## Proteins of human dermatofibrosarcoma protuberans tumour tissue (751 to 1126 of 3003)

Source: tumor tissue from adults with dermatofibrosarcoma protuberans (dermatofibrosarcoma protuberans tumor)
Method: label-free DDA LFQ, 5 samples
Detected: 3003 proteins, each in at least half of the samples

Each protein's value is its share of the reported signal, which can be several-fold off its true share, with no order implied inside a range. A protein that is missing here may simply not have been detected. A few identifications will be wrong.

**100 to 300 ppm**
symbol,description
ABCA8,ATP-binding cassette sub-family A member 8
ACADVL,"Very long-chain specific acyl-CoA dehydrogenase, mitochondrial"
ACTL6A,Actin-like protein 6A
ADK,Adenosine kinase
AFM,Afamin
AGRN,Agrin
AHCYL1,S-adenosylhomocysteine hydrolase-like protein 1
AK3,"GTP:AMP phosphotransferase AK3, mitochondrial"
ANXA7,Annexin A7
AOC3,Amine oxidase [copper-containing] 3
APCS,Serum amyloid P-component
API5,Apoptosis inhibitor 5
AQP1,Aquaporin-1
ARAP1,"Arf-GAP with Rho-GAP domain, ANK repeat and PH domain-containing protein 1"
ARCN1,Coatomer subunit delta
ARL3,ADP-ribosylation factor-like protein 3
ARL8B,ADP-ribosylation factor-like protein 8B
ASPN,Asporin
ATP2B4,Plasma membrane calcium-transporting ATPase 4
ATP6V1B2,"V-type proton ATPase subunit B, brain isoform"
BASP1,Brain acid soluble protein 1
BCAP31,B-cell receptor-associated protein 31
BIN1,Myc box-dependent-interacting protein 1
BLVRA,Biliverdin reductase A
C9,Complement component C9
CAD,Multifunctional protein CAD
CAST,Calpastatin
CAVIN3,Caveolae-associated protein 3
CHD4,Chromodomain-helicase-DNA-binding protein 4
CLU,Clusterin
CMPK1,UMP-CMP kinase
CORO1B,Coronin-1B
CORO2B,Coronin-2B
CRKL,Crk-like protein
CTBP1,C-terminal-binding protein 1
DARS1,"Aspartate--tRNA ligase, cytoplasmic"
DBNL,Drebrin-like protein
DDAH1,"N(G),N(G)-dimethylarginine dimethylaminohydrolase 1"
DDT/DDTL,D-dopachrome decarboxylase
DDX42,ATP-dependent RNA helicase DDX42
DDX5,Probable ATP-dependent RNA helicase DDX5
DENR,Density-regulated protein
DLST,"Dihydrolipoyllysine-residue succinyltransferase component of 2-oxoglutarate dehydrogenase complex, mitochondrial"
DNM1,Dynamin-1
DYNC1I2,Cytoplasmic dynein 1 intermediate chain 2
EHD1,EH domain-containing protein 1
EIF3I,Eukaryotic translation initiation factor 3 subunit I
EIF4G1,Eukaryotic translation initiation factor 4 gamma 1
ELMO1,Engulfment and cell motility protein 1
EMD,Emerin
EPHX2,Bifunctional epoxide hydrolase 2
ERGIC1,Endoplasmic reticulum-Golgi intermediate compartment protein 1
FAM114A1,Protein NOXP20
FAM120A,Constitutive coactivator of PPAR-gamma-like protein 1
FAM98B,Protein FAM98B
FDXR,"NADPH:adrenodoxin oxidoreductase, mitochondrial"
FH,"Fumarate hydratase, mitochondrial"
FHL3,Four and a half LIM domains protein 3
FKBP2,Peptidyl-prolyl cis-trans isomerase FKBP2
FKBP4,Peptidyl-prolyl cis-trans isomerase FKBP4
G6PD,Glucose-6-phosphate 1-dehydrogenase
GBE1,"1,4-alpha-glucan-branching enzyme"
GNB2,Guanine nucleotide-binding protein G(I)/G(S)/G(T) subunit beta-2
GOLGA3,Golgin subfamily A member 3
GTF2I,General transcription factor II-I
HDGFL3,Hepatoma-derived growth factor-related protein 3
HEXB,Beta-hexosaminidase subunit beta
HLA-A,"HLA class I histocompatibility antigen, A alpha chain"
HLA-DRA,"HLA class II histocompatibility antigen, DR alpha chain"
HMGB2,High mobility group protein B2
HSD17B4,Peroxisomal multifunctional enzyme type 2
HUWE1,E3 ubiquitin-protein ligase HUWE1
IAH1,Isoamyl acetate-hydrolyzing esterase 1 homolog
IGFBP5,Insulin-like growth factor-binding protein 5
IGKV1-33/IGKV1D-33,Immunoglobulin kappa variable 1-33
IMMT,MICOS complex subunit MIC60
IMPA1,Inositol monophosphatase 1
ITIH4,Inter-alpha-trypsin inhibitor heavy chain H4
KHDRBS1,"KH domain-containing, RNA-binding, signal transduction-associated protein 1"
KIAA1217,Sickle tail protein homolog
KRT9,"Keratin, type I cytoskeletal 9"
LIMA1,LIM domain and actin-binding protein 1
LPP,Lipoma-preferred partner
LRPPRC,"Leucine-rich PPR motif-containing protein, mitochondrial"
MARCKS,Myristoylated alanine-rich C-kinase substrate
MAT2A,S-adenosylmethionine synthase isoform type-2
MECP2,Methyl-CpG-binding protein 2
MME,Neprilysin
MOGS,Mannosyl-oligosaccharide glucosidase
MVP,Major vault protein
MYL9,Myosin regulatory light polypeptide 9
MYLK,"Myosin light chain kinase, smooth muscle"
MYO1D,Unconventional myosin-Id
NAP1L4,Nucleosome assembly protein 1-like 4
NNMT,Nicotinamide N-methyltransferase
NOP56,Nucleolar protein 56
NPLOC4,Nuclear protein localization protein 4 homolog
NRP1,Neuropilin-1
NT5C,"5'(3')-deoxyribonucleotidase, cytosolic type"
NUCB2,Nucleobindin-2
OTUB1,Ubiquitin thioesterase OTUB1
P4HA1,Prolyl 4-hydroxylase subunit alpha-1
PDGFRB,Platelet-derived growth factor receptor beta
PHLDB1,Pleckstrin homology-like domain family B member 1
PIN1,Peptidyl-prolyl cis-trans isomerase NIMA-interacting 1
PITPNB,Phosphatidylinositol transfer protein beta isoform
PLCG1,"1-phosphatidylinositol 4,5-bisphosphate phosphodiesterase gamma-1"
POSTN,Periostin
PPP2CA,Serine/threonine-protein phosphatase 2A catalytic subunit alpha isoform
PRDX4,Peroxiredoxin-4
PREP,Prolyl endopeptidase
PSMA4,Proteasome subunit alpha type-4
PSMB1,Proteasome subunit beta type-1
PSMC4,26S proteasome regulatory subunit 6B
PTPA,Serine/threonine-protein phosphatase 2A activator
RAB14,Ras-related protein Rab-14
RARS1,"Arginine--tRNA ligase, cytoplasmic"
RBMX/RBMXL2,"RNA-binding motif protein, X chromosome"
RCC2,Protein RCC2
RCN2,Reticulocalbin-2
RO60,RNA-binding protein RO60
RPA1,Replication protein A 70 kDa DNA-binding subunit
RPL10A,Large ribosomal subunit protein uL1
RPL13,Large ribosomal subunit protein eL13
RPL15,Large ribosomal subunit protein eL15
RPL18,Large ribosomal subunit protein eL18
RPL18A,Large ribosomal subunit protein eL20
RPL23A,Large ribosomal subunit protein uL23
RPL6,Large ribosomal subunit protein eL6
RPL8,Large ribosomal subunit protein uL2
RPS14,Small ribosomal subunit protein uS11
RPS20,Small ribosomal subunit protein uS10
RPS25,Small ribosomal subunit protein eS25
RPS28,Small ribosomal subunit protein eS28
RUVBL2,RuvB-like 2
SAFB,Scaffold attachment factor B1
SCARB2,Lysosome membrane protein 2
SCFD1,Sec1 family domain-containing protein 1
SEPTIN6,Septin-6
SERPINA4,Kallistatin
SERPIND1,Heparin cofactor 2
SF3A3,Splicing factor 3A subunit 3
SH3BGRL,Adapter SH3BGRL
SMC1A,Structural maintenance of chromosomes protein 1A
SMC3,Structural maintenance of chromosomes protein 3
SNX1,Sorting nexin-1
SNX2,Sorting nexin-2
SOD2,"Superoxide dismutase [Mn], mitochondrial"
SRSF6,Serine/arginine-rich splicing factor 6
SRSF7,Serine/arginine-rich splicing factor 7
STMN1,Stathmin
STT3A,Dolichyl-diphosphooligosaccharide--protein glycosyltransferase subunit STT3A
SUPT16H,FACT complex subunit SPT16
SVIL,Supervillin
TMEM119,Transmembrane protein 119
TOP2B,DNA topoisomerase 2-beta
TPT1,Translationally-controlled tumor protein
TYMP,Thymidine phosphorylase
UBE2O,(E3-independent) E2 ubiquitin-conjugating enzyme
USP7,Ubiquitin carboxyl-terminal hydrolase 7
VPS13C,Intermembrane lipid transfer protein VPS13C
VPS4B,Vacuolar protein sorting-associated protein 4B
VWF,von Willebrand factor
WARS1,"Tryptophan--tRNA ligase, cytoplasmic"
YBX1,Y-box-binding protein 1

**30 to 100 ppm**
symbol,protein_name
A0A1W2PNV4,Actin-related protein 2/3 complex subunit 1A
ABRACL,Costars family protein ABRACL
ACAT2,"Acetyl-CoA acetyltransferase, cytosolic"
ACSF2,"Medium-chain acyl-CoA ligase ACSF2, mitochondrial"
ADAR,Double-stranded RNA-specific adenosine deaminase
AFAP1L2,Actin filament-associated protein 1-like 2
AIMP1,Aminoacyl tRNA synthase complex-interacting multifunctional protein 1
AK2,"Adenylate kinase 2, mitochondrial"
ANKFY1,Rabankyrin-5
ANP32B,Acidic leucine-rich nuclear phosphoprotein 32 family member B
ANP32E,Acidic leucine-rich nuclear phosphoprotein 32 family member E
AP3B1,AP-3 complex subunit beta-1
APRT,Adenine phosphoribosyltransferase
ARVCF,Splicing regulator ARVCF
ASS1,Argininosuccinate synthase
ATP1B3,Sodium/potassium-transporting ATPase subunit beta-3
ATP6V1A,V-type proton ATPase catalytic subunit A
B3GLCT,"Beta-1,3-glucosyltransferase"
CAPRIN1,Caprin-1
CASK,Peripheral plasma membrane protein CASK
CBR3,Carbonyl reductase [NADPH] 3
CBX5,Chromobox protein homolog 5
CD14,Monocyte differentiation antigen CD14
CDC37,Hsp90 co-chaperone Cdc37
CDC42BPB,Serine/threonine-protein kinase MRCK beta
CDC5L,Cell division cycle 5-like protein
CNP,"2',3'-cyclic-nucleotide 3'-phosphodiesterase"
CNPY2,DUF3456 domain-containing protein
CNPY4,Protein canopy homolog 4
COPS3,COP9 signalosome complex subunit 3
COPS4,COP9 signalosome complex subunit 4
CORO1C,Coronin-1C
COX4I1,"Cytochrome c oxidase subunit 4 isoform 1, mitochondrial"
COX6B1,Cytochrome c oxidase subunit 6B1
CPE,Carboxypeptidase E
CRYAB,Alpha-crystallin B chain
CS,"Citrate synthase, mitochondrial"
CTSZ,Cathepsin Z
CYFIP1,Cytoplasmic FMR1-interacting protein 1
CYGB,Cytoglobin
DAZAP1,DAZ-associated protein 1
DEK,Protein DEK
DIAPH1,Protein diaphanous homolog 1
DKC1,H/ACA ribonucleoprotein complex subunit DKC1
DLD,"Dihydrolipoyl dehydrogenase, mitochondrial"
DNM1L,Dynamin-1-like protein
DNPEP,Aspartyl aminopeptidase
DOCK1,Dedicator of cytokinesis protein 1
ECH1,"Delta(3,5)-Delta(2,4)-dienoyl-CoA isomerase, mitochondrial"
EIF2AK2,"Interferon-induced, double-stranded RNA-activated protein kinase"
EIF2S1,Eukaryotic translation initiation factor 2 subunit 1
EIF2S3/EIF2S3B,Eukaryotic translation initiation factor 2 subunit 3
EIF3E,Eukaryotic translation initiation factor 3 subunit E
EIF3H,Eukaryotic translation initiation factor 3 subunit H
EIF3K,Eukaryotic translation initiation factor 3 subunit K
EIF3L,Eukaryotic translation initiation factor 3 subunit L
EIF3M,Eukaryotic translation initiation factor 3 subunit M
EIF4G2,Eukaryotic translation initiation factor 4 gamma 2
EIF5,Eukaryotic translation initiation factor 5
ENAH,Protein enabled homolog
ENOPH1,Enolase-phosphatase E1
ERAP1,Endoplasmic reticulum aminopeptidase 1
ERH,Enhancer of rudimentary homolog
ERO1A,ERO1-like protein alpha
FKBP3,Peptidyl-prolyl cis-trans isomerase FKBP3
FKBP5,Peptidyl-prolyl cis-trans isomerase FKBP5
FLII,Protein flightless-1 homolog
FLNC,Filamin-C
FMOD,Fibromodulin
GART,Trifunctional purine biosynthetic protein adenosine-3
GCN1,Stalled ribosome sensor GCN1
GET3,ATPase GET3
GGT5,Glutathione hydrolase 5 proenzyme
GMPS,GMP synthase [glutamine-hydrolyzing]
GNAQ,Guanine nucleotide-binding protein G(q) subunit alpha
GOT1,"Aspartate aminotransferase, cytoplasmic"
GPD2,"Glycerol-3-phosphate dehydrogenase, mitochondrial"
GPX1,Glutathione peroxidase 1
GPX4,Phospholipid hydroperoxide glutathione peroxidase GPX4
GRB2,Growth factor receptor-bound protein 2
GSTT1,Glutathione S-transferase theta-1
H6PD,GDH/6PGL endoplasmic bifunctional protein
HADHB,"Trifunctional enzyme subunit beta, mitochondrial"
HCFC1,Host cell factor 1
HDHD2,Haloacid dehalogenase-like hydrolase domain-containing protein 2
HIBADH,"3-hydroxyisobutyrate dehydrogenase, mitochondrial"
IARS1,"Isoleucine--tRNA ligase, cytoplasmic"
IDH3A,"Isocitrate dehydrogenase [NAD] subunit alpha, mitochondrial"
IGHV4-34,Immunoglobulin heavy variable 4-34
IGLC3/IGLC2/IGLC6,Immunoglobulin lambda constant 3
IPO7,Importin-7
IPO9,Importin-9
KPNA4,Importin subunit alpha-3
LAMA5,Laminin subunit alpha-5
LAMP2,Lysosome-associated membrane glycoprotein 2
LIMS1,LIM and senescent cell antigen-like-containing domain protein 1
LMO7,LIM domain only protein 7
LRG1,Leucine-rich alpha-2-glycoprotein
LRRC47,Leucine-rich repeat-containing protein 47
LTBP4,Latent-transforming growth factor beta-binding protein 4
MAP1B,Microtubule-associated protein 1B
MAPRE1,Microtubule-associated protein RP/EB family member 1
MCFD2,Multiple coagulation factor deficiency protein 2
MLEC,Malectin
MSI2,RNA-binding protein Musashi homolog 2
MT-CO2,Cytochrome c oxidase subunit 2
MTAP,S-methyl-5'-thioadenosine phosphorylase
MTHFD1,"C-1-tetrahydrofolate synthase, cytoplasmic"
MYL1/MYL3,"Myosin light chain 1/3, skeletal muscle isoform"
NAPA,Alpha-soluble NSF attachment protein
NCKAP1,Nck-associated protein 1
NDRG2,N-myc downstream-regulated gene 2 protein
NENF,Neudesin
NFIX,Nuclear factor 1
NIPSNAP3A,Protein NipSnap homolog 3A
NNT,"NAD(P) transhydrogenase, mitochondrial"
NOMO3/NOMO2/NOMO1,BOS complex subunit NOMO3
NPTN,Neuroplastin
NRAS,GTPase NRas
NUDT21,Cleavage and polyadenylation specificity factor subunit 5
OLFML2A,Olfactomedin-like protein 2A
OSBP,Oxysterol-binding protein 1
P3H1,Prolyl 3-hydroxylase 1
PAFAH1B1,Platelet-activating factor acetylhydrolase IB subunit beta
PCNA,Proliferating cell nuclear antigen
PCYT1A,Choline-phosphate cytidylyltransferase A
PDCD4,Programmed cell death protein 4
PEPD,Xaa-Pro dipeptidase
PLXDC2,Plexin domain-containing protein 2
PPM1A,Protein phosphatase 1A
PPM1F,Protein phosphatase 1F
PPP1R7,Protein phosphatase 1 regulatory subunit 7
PPP2R2A,Serine/threonine-protein phosphatase 2A 55 kDa regulatory subunit B alpha isoform
PPP3CA,Protein phosphatase 3 catalytic subunit alpha
PPT1,Palmitoyl-protein thioesterase 1
PRCP,Lysosomal Pro-X carboxypeptidase
PRMT1,Protein arginine N-methyltransferase 1
PRPS2,Ribose-phosphate pyrophosphokinase 2
PSIP1,PC4 and SFRS1-interacting protein
PSMA3,Proteasome subunit alpha type-3
PSMB4,Proteasome subunit beta type-4
PSMB6,Proteasome subunit beta type-6
PSMD12,26S proteasome non-ATPase regulatory subunit 12
PSMD5,26S proteasome non-ATPase regulatory subunit 5
PSMD6,26S proteasome non-ATPase regulatory subunit 6
PSPC1,Paraspeckle component 1
PTGES3,Prostaglandin E synthase 3
PTK7,Inactive tyrosine-protein kinase 7
PURA,Transcriptional activator protein Pur-alpha
QARS1,Glutamine--tRNA ligase
RAB10,Ras-related protein Rab-10
RAD50,DNA repair protein RAD50
RBM14,RNA-binding protein 14
RBM39,RNA-binding protein 39
RBM8A,RNA-binding protein 8A
RELA,Transcription factor p65
ROCK2,Rho-associated protein kinase 2
RPA3,Replication protein A 14 kDa subunit
RPL11,Large ribosomal subunit protein uL5
RPL14,Large ribosomal subunit protein eL14
RPL23,Large ribosomal subunit protein uL14
RPL7A,Large ribosomal subunit protein eL8
RPS10,Small ribosomal subunit protein eS10
RPS11,Small ribosomal subunit protein uS17
RPS9,Small ribosomal subunit protein uS4
RRAS,Ras-related protein R-Ras
S100A16,Protein S100-A16
SAE1,SUMO-activating enzyme subunit 1
SAR1A,Small COPII coat GTPase SAR1A
SART3,"Spliceosome associated factor 3, U4/U6 recycling protein"
SDHA,"Succinate dehydrogenase [ubiquinone] flavoprotein subunit, mitochondrial"
SEC13,Protein SEC13 homolog
SERBP1,SERPINE1 mRNA-binding protein 1
SF1,Splicing factor 1
SGSH,N-sulphoglucosamine sulphohydrolase
SH3KBP1,SH3 domain-containing kinase-binding protein 1
SKP1,S-phase kinase-associated protein 1
SLC25A3,Solute carrier family 25 member 3
SMARCC2,SWI/SNF complex subunit SMARCC2
SNRPA1,U2 small nuclear ribonucleoprotein A'
SNRPD1,Small nuclear ribonucleoprotein Sm D1
SNRPE,Small nuclear ribonucleoprotein E
SOD3,Extracellular superoxide dismutase [Cu-Zn]
SORBS3,Vinexin
SRRT,Serrate RNA effector molecule homolog
SSR1,Translocon-associated protein subunit alpha
SSR4,Translocon-associated protein subunit delta
STOM,Stomatin
STRAP,Serine-threonine kinase receptor-associated protein
SULT1A1/SULT1A2,Sulfotransferase 1A1
SUN1,SUN domain-containing protein 1
SURF4,Surfeit locus protein 4
SWAP70,Switch-associated protein 70
TARDBP,TAR DNA-binding protein 43
TGFB1I1,Transforming growth factor beta-1-induced transcript 1 protein
THBS1,Thrombospondin-1
TKFC,Triokinase/FMN cyclase
TM9SF2,Transmembrane 9 superfamily member 2
TMED7,Transmembrane emp24 domain-containing protein 7
TRIM25,E3 ubiquitin/ISG15 ligase TRIM25
TRIOBP,TRIO and F-actin-binding protein
TUBA1A/TUBA3D/TUBA3C/…,Tubulin alpha-1A chain
TUBB3,Tubulin beta-3 chain
TXN2,"Thioredoxin, mitochondrial"
UBR4,E3 ubiquitin-protein ligase UBR4
UCHL1,Ubiquitin carboxyl-terminal hydrolase isozyme L1
UPF1,Regulator of nonsense transcripts 1
VBP1,Prefoldin subunit 3
VPS26A,Vacuolar protein sorting-associated protein 26A
VPS29,Vacuolar protein sorting-associated protein 29
VWA1,von Willebrand factor A domain-containing protein 1